# Bos taurus SERPINB5 (Serpin B5)

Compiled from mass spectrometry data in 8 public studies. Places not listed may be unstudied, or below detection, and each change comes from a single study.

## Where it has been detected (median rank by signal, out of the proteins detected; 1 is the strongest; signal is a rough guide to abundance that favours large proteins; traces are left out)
* rumen epithelium  no. 97 of 3000 (1 study)
* submandibular gland  no. 180 of 3100 (1 study)
* granulosa cells  no. 280 of 4100 (1 study)
* blastocyst  no. 670 of 2300 (1 study)
* myoblasts  no. 1600 of 4800 (1 study)
* embryo  no. 1100 of 1700 (1 study)
* anterior pituitary  no. 1700 of 3800 (1 study)
* arcuate nucleus  no. 2700 of 4300 (1 study)